Rhoptry neck protein RON3 (TGGT1_223920), Toxoplasma gondii

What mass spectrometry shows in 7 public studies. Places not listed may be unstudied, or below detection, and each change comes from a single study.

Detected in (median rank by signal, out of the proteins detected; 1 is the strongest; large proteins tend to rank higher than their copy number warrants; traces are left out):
- tachyzoites  #78 of 4400 (3 studies, 27 to 110)
- cultured cells  #93 of 2600 (1 study)

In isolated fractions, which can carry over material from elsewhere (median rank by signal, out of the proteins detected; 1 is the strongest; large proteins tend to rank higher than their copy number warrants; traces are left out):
- tachyzoites, cytoskeleton  #100 of 980 (1 study)
- tachyzoites, exosomes  #83 of 320 (1 study)

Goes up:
- cultured human cells | Toxoplasma gondii infection vs uninfected | quantified only in infected (n=6)